Erlin-2 (ERLIN2) in Homo sapiens (entries 1 to 280 of 1122)

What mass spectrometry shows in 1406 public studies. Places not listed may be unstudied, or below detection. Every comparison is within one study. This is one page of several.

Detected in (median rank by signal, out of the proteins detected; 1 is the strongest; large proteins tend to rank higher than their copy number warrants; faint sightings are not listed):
* retinal pigment epithelium: no. 130 of 7100 (1 study)
* mammary xenograft tumor (Homo sapiens with Mus musculus): no. 220 of 8100 (1 study)
* skin tumor: no. 210 of 6500 (1 study)
* proximal tubular epithelial cells: no. 230 of 6400 (1 study)
* iPSC-derived cardioids: no. 200 of 4600 (1 study)
* RH36 cells: no. 230 of 4300 (1 study)
* gingival epithelial cells: no. 130 of 1100 (1 study)
* peripheral blood AML blasts: no. 290 of 5500 (1 study)
* anterior lens capsule: no. 330 of 5500 (1 study)
* LNCaP AI cells: no. 380 of 6700 (1 study)
* thoracic aorta: no. 390 of 6800 (1 study)
* iPSC-derived astrocytes: no. 410 of 6800 (4 studies, 280 to 820)
* iPSC-derived retinal pigment epithelium: no. 440 of 7600 (1 study)
* valve interstitial cells: no. 450 of 7600 (1 study)
* retina: no. 340 of 4100 (2 studies, 310 to 370)
* amnion: no. 240 of 2100 (1 study)
* craniopharyngioma: no. 320 of 3600 (1 study)
* HSMM-C3 cells: no. 340 of 4100 (1 study)
* MFM223 and MDA-MB-231 cells: no. 450 of 6900 (1 study)
* peripheral blood leukemia cells: no. 410 of 5600 (3 studies, 370 to 480)
* iPSC-derived skeletal muscle cells: no. 190 of 1200 (1 study)
* myospheres: no. 280 of 2500 (1 study)
* temporal artery: no. 370 of 4200 (1 study)
* nasal epithelium ALI culture (Homo sapiens with Severe acute respiratory syndrome coronavirus 2): no. 380 of 4300 (1 study)
* iris: no. 310 of 2800 (1 study)
* nasal epithelium ALI culture: no. 390 of 4300 (1 study)
* iPSC-derived cardiac cells: no. 500 of 6800 (1 study)
* hepatic stellate cells: no. 490 of 6400 (1 study)
* Ishikawa cells: no. 450 of 5400 (2 studies, 380 to 520)
* N/TERT-1 keratinocytes: no. 510 of 6900 (1 study)
* THP-1 macrophages (Homo sapiens with Vaccinia virus): no. 530 of 7200 (1 study)
* cancer-associated fibroblasts: no. 510 of 6700 (2 studies, 300 to 730)
* MRC-5 cells (Homo sapiens with Simian adenovirus Y25 with Severe acute respiratory syndrome coronavirus 2): no. 490 of 5900 (1 study)
* differentiated neural progenitor cells: no. 500 of 5900 (1 study)
* TIG-3 cells: no. 530 of 6700 (1 study)
* KG-1a cells: no. 520 of 6000 (1 study)
* HFF-1 cells (Homo sapiens with Human betaherpesvirus 5): no. 480 of 5100 (1 study)
* pheochromocytoma cells: no. 410 of 3600 (1 study)
* astrocytes (Homo sapiens with Human immunodeficiency virus 1 with Severe acute respiratory syndrome coronavirus 2): no. 510 of 5600 (1 study)
* Huh7 cells (Homo sapiens with MERS coronavirus): no. 570 of 6900 (1 study)
* KM12SM cells: no. 560 of 6700 (1 study)
* cortical organoids: no. 480 of 4800 (5 studies, 370 to 1300)
* metastatic pancreatic ductal adenocarcinoma tumor: no. 580 of 7000 (1 study)
* iPSC-derived midbrain progenitor cells: no. 570 of 6700 (1 study)
* osteoblasts: no. 590 of 7100 (1 study)
* Ewing sarcoma xenograft tumors (Homo sapiens with Mus musculus): no. 530 of 5600 (1 study)
* Calu-3 cells: no. 620 of 7400 (2 studies, 360 to 870)
* CuFi-5 cells: no. 440 of 3700 (1 study)
* liver spheroids: no. 450 of 3700 (2 studies, 370 to 520)
* fibroblasts (Homo sapiens with Human betaherpesvirus 5): no. 620 of 6900 (1 study)
* MUTZ-3 cells: no. 480 of 4200 (1 study)
* astrocytes (Homo sapiens with Severe acute respiratory syndrome coronavirus 2): no. 560 of 5600 (1 study)
* 3D bone model: no. 430 of 3300 (1 study)
* adipocytes: no. 460 of 3700 (2 studies, 330 to 590)
* KG-1 cells: no. 600 of 6000 (1 study)
* sperm: no. 390 of 2600 (9 studies, middle half 280 to 450)
* small airway: no. 400 of 2600 (1 study)
* pancreatic tumor epithelium: no. 440 of 3200 (1 study)
* prostate cancer cells: no. 670 of 7100 (3 studies, 380 to 930)
* THP-1 cells (Homo sapiens with Semliki Forest virus): no. 560 of 4900 (1 study)
* occipital artery: no. 520 of 4200 (1 study)
* OE19 cells: no. 460 of 3200 (1 study)
* colorectal cancer organoids: no. 540 of 4600 (4 studies, 450 to 2500)
* KM12 cells: no. 600 of 5500 (2 studies, 360 to 830)
* pancreatic duct-like organoids: no. 580 of 5200 (2 studies, 300 to 860)
* induced hepatocytes: no. 620 of 5900 (1 study)
* NCI-H929 cells: no. 750 of 8500 (1 study)
* prefrontal cortex: no. 750 of 8500 (1 study)
* colon goblet cells: no. 670 of 6800 (1 study)
* nasal mucosa: no. 400 of 2400 (2 studies, 310 to 490)
* pleura: no. 610 of 5500 (1 study)
* synovial membrane: no. 690 of 7000 (1 study)
* Hep3B2.1-7 cells: no. 670 of 6600 (1 study)
* RD cells: no. 730 of 7700 (2 studies, 400 to 1100)
* THP-1 macrophages: no. 520 of 4000 (10 studies, middle half 370 to 630)
* ovary: no. 500 of 3600 (2 studies, 380 to 620)
* bronchoalveolar lavage fluid: no. 560 of 4600 (1 study)
* WI-38 cells: no. 420 of 2500 (1 study)
* HEK293T cells (Homo sapiens with Severe acute respiratory syndrome coronavirus 2): no. 600 of 5200 (1 study)
* brainstem organoids: no. 460 of 3000 (1 study)
* differentiated neurons: no. 480 of 3200 (1 study)
* hepatocytes: no. 500 of 3500 (7 studies, 290 to 850)
* primary hepatocytes: no. 600 of 4900 (3 studies, 500 to 670)
* KM12C cells: no. 700 of 6800 (1 study)
* cholangiocytes: no. 740 of 7500 (1 study)
* tumor: no. 680 of 6200 (1 study)
* Huh7 cells (Homo sapiens with SARS coronavirus): no. 690 of 6500 (1 study)
* liver sinusoidal endothelial cells: no. 710 of 6800 (1 study)
* SKOV3-IP1 cells: no. 680 of 6300 (1 study)
* T47D cells: no. 570 of 4300 (8 studies, middle half 410 to 630)
* liver metastasis: no. 730 of 7000 (1 study)
* gastric cancer cell lines: no. 760 of 7500 (1 study)
* neural stem cells: no. 810 of 8400 (2 studies, 460 to 1200)
* transplanted colon organoids: no. 600 of 4700 (1 study)
* breast: no. 680 of 5900 (3 studies, 600 to 880)
* patient-derived tumoroids: no. 720 of 6600 (1 study)
* ML-2 cells: no. 680 of 5800 (1 study)
* MOLM-13 cells: no. 620 of 4800 (4 studies, 510 to 820)
* iPSC-derived macrophages: no. 600 of 4500 (4 studies, 580 to 1200)
* Calu-3 cells (Homo sapiens with Severe acute respiratory syndrome coronavirus 2): no. 780 of 7400 (4 studies, 560 to 910)
* PNT1A cells: no. 660 of 5300 (1 study)
* IMR-90 cells: no. 790 of 7500 (1 study)
* Flp-In 293 cells: no. 800 of 7700 (1 study)
* hepatocyte spheroids: no. 520 of 3200 (3 studies, 460 to 910)
* Mono-Mac-6 cells: no. 720 of 6000 (1 study)
* GAMG cells: no. 780 of 7000 (2 studies, 540 to 1000)
* NCI-H660 cells: no. 900 of 9500 (1 study)
* JJN-3 cells: no. 870 of 8400 (1 study)
* TT cells: no. 850 of 8100 (1 study)
* synovial fibroblasts: no. 730 of 6000 (1 study)
* BT-20 cells: no. 740 of 6000 (2 studies, 720 to 750)
* A431 cells: no. 740 of 6200 (4 studies, 730 to 990)
* placental villi: no. 540 of 3200 (1 study)
* ME-1 cells: no. 730 of 5800 (1 study)
* jejunal enterocytes: no. 760 of 6200 (1 study)
* ARPE-19 cells: no. 780 of 6600 (2 studies, 590 to 980)
* ovarian carcinoma: no. 640 of 4400 (1 study)
* leukemic stem/progenitor cells: no. 860 of 7800 (1 study)
* adrenal gland: no. 770 of 6300 (3 studies, 570 to 1300)
* Kasumi-1 cells: no. 710 of 5200 (2 studies, 690 to 720)
* breast cell lines: no. 480 of 2300 (1 study)
* jejunal enteroids: no. 810 of 6700 (1 study)
* skeletal muscle myotubes: no. 580 of 3400 (2 studies, 470 to 680)
* neural stem cell spheroids: no. 510 of 2600 (1 study)
* hESC-derived organoids: no. 840 of 7200 (1 study)
* Huh7 cells: no. 830 of 7000 (12 studies, middle half 400 to 1000)
* liver: no. 680 of 4700 (21 studies, middle half 510 to 890)
* astrocytes: no. 690 of 4800 (2 studies, 590 to 780)
* dermal fibroblasts: no. 730 of 5300 (10 studies, middle half 690 to 1000)
* cytotrophoblast progenitor cells: no. 540 of 2900 (1 study)
* NUGC-4 cells: no. 490 of 2300 (1 study)
* Tig120 fibroblasts: no. 600 of 3500 (1 study)
* MV4-11 cells: no. 810 of 6300 (6 studies, 430 to 1600)
* pluripotent stem cells: no. 770 of 5600 (1 study)
* midbrain organoids: no. 680 of 4400 (2 studies, 510 to 840)
* MM6 cells: no. 790 of 5900 (1 study)
* microglia: no. 870 of 7200 (1 study)
* Flp-In T-REx 293 cells: no. 940 of 8300 (1 study)
* skin fibroblasts: no. 660 of 4100 (9 studies, middle half 590 to 1300)
* LS1034 cells: no. 910 of 7900 (1 study)
* honeycomb cyst airway: no. 610 of 3500 (1 study)
* LNCaP cells: no. 730 of 5000 (8 studies, middle half 410 to 990)
* H441 cells: no. 900 of 7600 (3 studies, 360 to 1200)
* adipose tissue mast cells: no. 570 of 3000 (1 study)
* bile duct: no. 710 of 4600 (1 study)
* HEK293 Flp-In cells: no. 960 of 8400 (1 study)
* kidney tubular epithelial cells: no. 1000 of 9200 (1 study)
* peripheral blood leukocytes: no. 680 of 4100 (1 study)
* low-grade serous ovarian carcinoma cell lines: no. 780 of 5500 (1 study)
* HFE145 cells: no. 520 of 2400 (1 study)
* skeletal muscle organoids: no. 320 of 920 (1 study)
* placental villi (Homo sapiens with Zika virus): no. 600 of 3200 (1 study)
* iPSC-derived podocytes: no. 620 of 3400 (1 study)
* OVCAR-3 cells: no. 920 of 7300 (3 studies, 870 to 2200)
* OCI-AML5 cells: no. 820 of 5900 (1 study)
* 293T cells (Homo sapiens with Severe acute respiratory syndrome coronavirus 2): no. 940 of 7600 (1 study)
* testicular peritubular cells: no. 550 of 2600 (2 studies, 350 to 740)
* cerebral organoids: no. 800 of 5400 (9 studies, middle half 550 to 820)
* BEAS-2B cells: no. 780 of 5100 (2 studies, 580 to 970)
* AC16 cells: no. 880 of 6500 (2 studies, 790 to 970)
* RCC4 cells: no. 870 of 6300 (1 study)
* renal proximal tubular epithelial cells: no. 950 of 7500 (1 study)
* iPSC-derived astrocytes (Homo sapiens with JC polyomavirus): no. 960 of 7600 (1 study)
* A549-hACE2 cells: no. 900 of 6700 (1 study)
* JHOC-5 cells: no. 910 of 6900 (2 studies, 510 to 1300)
* lentoid bodies: no. 1000 of 8700 (1 study)
* EGI-1 cells: no. 840 of 5800 (1 study)
* MNT-1 cells: no. 840 of 5800 (2 studies, 520 to 1200)
* MEL202 R625G-DEG cells: no. 980 of 7900 (1 study)
* D283 Med cells: no. 1100 of 9600 (1 study)
* skin mast cells: no. 600 of 2900 (1 study)
* OECM-1 cells: no. 900 of 6700 (1 study)
* olfactory mucosa: no. 640 of 3300 (1 study)
* QBI-293 cells: no. 930 of 7000 (1 study)
* 451Lu cells: no. 700 of 4000 (1 study)
* stem cell-derived cerebral organoids: no. 840 of 5600 (1 study)
* embryonic stem cells: no. 940 of 7100 (6 studies, 520 to 2700)
* urothelial cells: no. 980 of 7500 (1 study)
* interventricular septum: no. 830 of 5400 (1 study)
* OCI-AML2 cells: no. 820 of 5200 (2 studies, 780 to 850)
* HBLAK cells: no. 560 of 2400 (1 study)
* mobilized peripheral blood CD34+ cells: no. 1000 of 8300 (1 study)
* MCF7 and T47D cells: no. 980 of 7400 (1 study)
* testis: no. 710 of 3900 (2 studies, 420 to 990)
* OVCAR-8 cells: no. 880 of 6000 (3 studies, 530 to 1200)
* SK-N-BE(2) cells: no. 920 of 6600 (2 studies, 880 to 960)
* urothelial cells (Homo sapiens with BK polyomavirus): no. 990 of 7500 (1 study)
* glioblastoma primary cells: no. 640 of 3200 (1 study)
* pancreas: no. 780 of 4500 (5 studies, 640 to 2800)
* LGG275 astrocytoma cells: no. 840 of 5300 (1 study)
* intestinal organoid monolayers (Homo sapiens with microbial community): no. 920 of 6300 (1 study)
* kidney tubulointerstitium: no. 950 of 6800 (1 study)
* prostate cancer organoids: no. 970 of 7100 (1 study)
* iPSC-derived endothelial cells: no. 950 of 6700 (1 study)
* HFF-1 cells: no. 800 of 4700 (4 studies, 560 to 1400)
* A549-hACE2 cells (Homo sapiens with Severe acute respiratory syndrome coronavirus 2): no. 960 of 6700 (1 study)
* PL-21 cells: no. 880 of 5700 (1 study)
* iPSC-derived neuronal cells: no. 1000 of 7600 (1 study)
* urinary bladder: no. 650 of 3100 (2 studies, 470 to 840)
* bone marrow mesenchymal stromal cells: no. 820 of 4800 (2 studies, 790 to 850)
* colon mucosa: no. 720 of 3700 (4 studies, 620 to 950)
* SK-N-SH cells: no. 680 of 3300 (1 study)
* giant cell tumor of bone cells: no. 990 of 7000 (1 study)
* granulosa cells: no. 750 of 4000 (4 studies, 710 to 1100)
* T-REx-293 cells: no. 990 of 7100 (2 studies, 620 to 1400)
* U-87 MG cells: no. 850 of 5200 (4 studies, 96 to 1000)
* renal proximal tubular epithelial cells (Homo sapiens with BK polyomavirus): no. 1000 of 7500 (1 study)
* NT2-D1 cells: no. 830 of 4800 (1 study)
* THP-1 cells: no. 790 of 4400 (20 studies, middle half 500 to 1100)
* epithelium overlying fibroblastic foci: no. 600 of 2500 (1 study)
* C3A cells: no. 700 of 3400 (1 study)
* iPSC-derived dopaminergic neurons: no. 1100 of 8800 (1 study)
* articular chondrocytes: no. 1000 of 7200 (1 study)
* epiretinal membrane: no. 410 of 1200 (1 study)
* enteroids: no. 960 of 6300 (1 study)
* 2102Ep cells: no. 680 of 3200 (1 study)
* DKFZ-BT66 cells: no. 920 of 5700 (1 study)
* HK-2 cells: no. 820 of 4600 (2 studies, 490 to 1200)
* pancreatic cancer cells: no. 960 of 6300 (3 studies, 720 to 4300)
* AML blasts: no. 920 of 5800 (2 studies, 740 to 1100)
* cartilage chondrocytes: no. 680 of 3100 (1 study)
* KYSE-270 cells: no. 1100 of 8300 (1 study)
* iPSC-derived cardiomyocytes: no. 840 of 4600 (8 studies, middle half 670 to 1000)
* jejunal mucosa: no. 1000 of 6400 (1 study)
* Huh7 xenograft tumor (Homo sapiens with Mus musculus): no. 830 of 4400 (1 study)
* pericytes: no. 1000 of 6500 (1 study)
* NCI-H1568 cells: no. 1100 of 7200 (1 study)
* double-positive cells: no. 950 of 5800 (1 study)
* amniotic fluid cells: no. 650 of 2700 (1 study)
* hTERT RPE-1 cells: no. 1100 of 7100 (3 studies, 1000 to 1400)
* induced pluripotent stem cells: no. 1000 of 7000 (20 studies, middle half 890 to 1300)
* WM239A cells: no. 1100 of 7200 (1 study)
* neural progenitor cells: no. 950 of 5700 (5 studies, 820 to 1600)
* olfactory bulb: no. 690 of 3000 (2 studies, 600 to 790)
* iPSC-derived midbrain dopaminergic neurons: no. 1000 of 6800 (2 studies, 660 to 1400)
* meningioma: no. 500 of 1600 (2 studies, 450 to 560)
* skin-derived mast cells: no. 800 of 4100 (1 study)
* SK-N-SH cells (Homo sapiens with West Nile virus): no. 710 of 3200 (1 study)
* pancreatic tumor: no. 900 of 5100 (4 studies, 740 to 1600)
* glioblastoma stem cells: no. 690 of 2900 (2 studies, 310 to 1100)
* IGROV1 cells: no. 920 of 5200 (1 study)
* HFFF2 cells: no. 1000 of 6700 (1 study)
* SK-N-SH cells (Homo sapiens with Japanese encephalitis virus): no. 730 of 3200 (1 study)
* intracellular in epithelial cells (Pseudomonas aeruginosa with Homo sapiens): no. 840 of 4200 (1 study)
* HFFF-TERT fibroblasts (Homo sapiens with Human betaherpesvirus 5): no. 1100 of 7000 (2 studies, 720 to 1500)
* intrahepatic cholangiocarcinoma cell lines: no. 670 of 2700 (1 study)
* KGN cells: no. 830 of 4100 (3 studies, 760 to 1100)
* skull bone marrow: no. 860 of 4300 (1 study)
* LS180 cells: no. 1400 of 11000 (1 study)
* myotubes: no. 660 of 2500 (3 studies, 540 to 1100)
* 2-cell embryo: no. 1000 of 6100 (1 study)
* H4 cells: no. 940 of 5100 (1 study)
* dental pulp: no. 390 of 870 (1 study)
* exocrine pancreas: no. 1000 of 5800 (2 studies, 680 to 1300)
* MO3.13 cells: no. 560 of 1800 (4 studies, 470 to 1300)
* coronary artery smooth muscle cells: no. 790 of 3600 (2 studies, 690 to 890)
* Huh7 cells (Homo sapiens with Dengue virus): no. 560 of 1800 (1 study)
* SCC13 cells: no. 870 of 4400 (1 study)
* iPSC-derived neurons: no. 1100 of 6800 (6 studies, 840 to 1700)
* SW1710 cells: no. 670 of 2500 (1 study)
* NCI-H1975 cells: no. 980 of 5500 (2 studies, 920 to 1000)
* ovarian tumor: no. 1100 of 7300 (3 studies, 600 to 1600)
* BJ-5ta cells: no. 1100 of 6400 (1 study)
* induced neurons: no. 1000 of 5900 (5 studies, 980 to 1700)
* glioblastoma tumor: no. 750 of 3100 (1 study)
* Huh7 cells (Homo sapiens with Severe acute respiratory syndrome coronavirus 2): no. 1000 of 5900 (2 studies, 450 to 1600)
* organotypic epidermis: no. 1100 of 6700 (1 study)
* BPH1 cells: no. 540 of 1600 (1 study)
* chorionic villi: no. 460 of 1100 (2 studies, 160 to 750)
* TEX cells: no. 1100 of 6800 (1 study)
* teratoma: no. 790 of 3400 (1 study)
* olfactory neuroepithelial cells: no. 730 of 2900 (1 study)
* trigeminal ganglion: no. 650 of 2300 (1 study)
* kidney cortex: no. 930 of 4600 (2 studies, 870 to 990)
* dermal lymphatic endothelial cells: no. 930 of 4600 (1 study)
* RD cells (Homo sapiens with Enterovirus A71): no. 700 of 2600 (1 study)
* colon: no. 910 of 4300 (8 studies, middle half 840 to 1400)
* mesangial cells: no. 1100 of 6800 (1 study)
* SCC-25 cells: no. 790 of 3300 (1 study)
* Huh7 cells (Homo sapiens with Poliovirus): no. 580 of 1800 (1 study)